CTSC, Cathepsin C, Gallus gallus

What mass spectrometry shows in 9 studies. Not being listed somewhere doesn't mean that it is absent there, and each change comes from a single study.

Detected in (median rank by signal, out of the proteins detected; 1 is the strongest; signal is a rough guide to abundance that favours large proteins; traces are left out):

bursa of Fabricius (Gallus gallus with Reticuloendotheliosis virus): #400 of 5600 (1 study)
liver: #690 of 5300 (1 study)
chondrogenic micromass culture: #1200 of 5900 (1 study)
midbrain: #1200 of 5800 (1 study)
DT40 cells: #1300 of 5100 (2 studies, 1100 to 1500)
brain: #1900 of 6300 (1 study)

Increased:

day 15 vs day 1 of chondrogenic culture — chondrogenic micromass cultures from chicken embryonic limb bud chondroprogenitor cells — 7.8-fold (n=3)
day 6 vs day 1 of chondrogenic culture — chondrogenic micromass cultures from chicken embryonic limb bud chondroprogenitor cells — 4-fold (n=3)

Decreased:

resilient vs susceptible birds, 48 h after H7N1 HPAIV infection — blood plasma of Ross 308 broiler chickens — quantified only in susceptible 48 h (n=2)

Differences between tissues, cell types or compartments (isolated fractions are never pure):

migrasomes (collagen) vs cell body — Gallus gallus embryo cells — 1.8-fold higher (n=3)
migrasomes (trypsin) vs cell body — Gallus gallus embryo cells — 1.8-fold higher (n=2)